Title: Small molecules in duodenal contents of healthy adult dogs

Luminal contents were scraped from the duodenum of healthy adult hound-type dogs within a few hours of euthanasia, which was carried out for an unrelated study. Extracts were derivatized and analysed by gas chromatography–time-of-flight mass spectrometry. The duodenum receives stomach chyme, bile and pancreatic enzymes, so its contents reflect recently digested food and digestive secretions.

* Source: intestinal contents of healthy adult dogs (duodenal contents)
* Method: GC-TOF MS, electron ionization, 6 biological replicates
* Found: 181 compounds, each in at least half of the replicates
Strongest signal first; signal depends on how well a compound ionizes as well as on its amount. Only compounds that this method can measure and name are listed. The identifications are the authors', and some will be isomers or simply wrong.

* Alanine
* Leucine
* Valine
* Ethanolamine
* Proline
* Tyrosine
* Glutamic acid
* Serine
* Aspartic acid
* Lysine
* Isoleucine
* Phenylalanine
* Glycine
* Pyroglutamic acid
* Glycerol
* Threonine
* Tryptophan
* Methionine
* Phosphate
* Histidine
* Ornithine
* Glutamine
* Cysteine
* Asparagine
* Uric acid
* Cystine
* Creatinine
* Urea
* Xanthine
* Stearic acid
* Taurine
* Ribose
* Ala-Ala
* Malic acid
* Uracil
* Hexuronic acid
* Aminomalonic acid
* Dehydroascorbic acid
* Thymine
* Succinic acid
* Ribitol
* Hypoxanthine
* Glycerol 3-phosphate
* Cytidine
* Palmitic acid
* 2-Hydroxybutyric acid
* Citrulline
* Thymidine
* Fumaric acid
* N-Acetylputrescine
* Xylitol
* 2-Oxobutanoic acid
* Cytosine
* Galactose
* Lyxitol
* Nicotinamide
* 4-Aminobutyric acid
* Pseudouridine
* Methionine sulfoxide
* N-Methylalanine
* 1,5-Anhydroglucitol
* Fucose
* Pelargonic acid
* Xylulose
* Inosine
* Glucose
* Myristic acid
* Hydroxycarbamic acid
* Benzoic acid
* Caprylic acid
* Arachidonic acid
* Hexitol
* Mannose
* Sorbitol
* Glyceric acid
* N-Acetylgalactosamine
* MG 18:0
* Xylose
* Uridine
* Cysteinylglycine
* Deoxyguanosine
* N-Acetylhexosamine
* Dihydroxyacetone
* Lyxose
* 2-Ketoisocaproic acid
* 3-Hydroxybutyric acid
* 2,5-Dihydroxypyrazine
* UDP-glucuronic acid
* 2,4-Diaminobutyric acid
* Spermine
* Galacturonic acid
* Glycerol 3-galactoside
* Methyl galactoside
* Pantothenic acid
* Arachidic acid
* 6-Deoxyglucose
* Xanthosine
* Guanosine
* Cystathionine
* 1,3-Propanediol
* Glycyl-Tyrosine
* beta-Alanine
* Glycolic acid
* Pentadecanoic acid
* Cholesterol
* Glutamyl-valine
* Linoleic acid
* Glucose 1-phosphate
* Adenine
* Heptadecanoic acid
* Urocanic acid
* Spermidine
* 2-Pyrrolidinone
* Ribonic acid
* Fructose
* Pyruvic acid
* N6,N6,N6-Trimethyllysine
* Succinic semialdehyde
* Allantoic acid
* MG 18:1
* Glycerol 2-phosphate
* Sulfuric acid
* 5-Methoxytryptamine
* Maltose
* Phenylethylamine
* Norvaline
* Erythritol
* Threitol
* MG 16:0
* Lactose
* Hexonic acid
* Ferulic acid
* Behenic acid
* Biphenyl
* N-Acetylaspartic acid
* 1-Methylhydantoin
* Piperidone
* Phosphoethanolamine
* Phenylacetic acid
* Threonic acid
* Lactamide
* Levoglucosan
* Homocystine
* Oxalic acid
* Sphingosine
* Isothreonic acid
* Adipic acid
* Capric acid
* 4-Hydroxybenzoic acid
* Citric acid
* Galactinol
* Caffeic acid
* 7-Methylguanine
* 3,6-Anhydrogalactose
* Gluconic acid
* Orotic acid
* trans-4-Hydroxyproline
* Xylonolactone
* Phenylpyruvic acid
* Homoserine
* 4-Hydroxybutyric acid
* Glycyl-proline
* Guanine
* Xanthurenic acid
* Glucoheptulose
* Cellobiose
* 2-Hydroxyglutaric acid
* Inositol 4-phosphate
* 2-Deoxytetronic acid
* 5'-Methylthioadenosine
* Azelaic acid
* Glutaric acid
* Vanillic acid
* Digalacturonic acid
* Pinitol
* Quinic acid
* 2,8-Dihydroxyquinoline
* UDP-N-acetylglucosamine
* Sinapic acid
* beta-Sitosterol
* Maltotriose

Free amino acids dominate the top of the list, led by alanine, leucine and valine, as expected where dietary protein is being broken down. Ethanolamine and glycerol also rank high, consistent with digestion of dietary and biliary lipids. Because sampling took place up to three hours after death, some post-mortem metabolism cannot be excluded.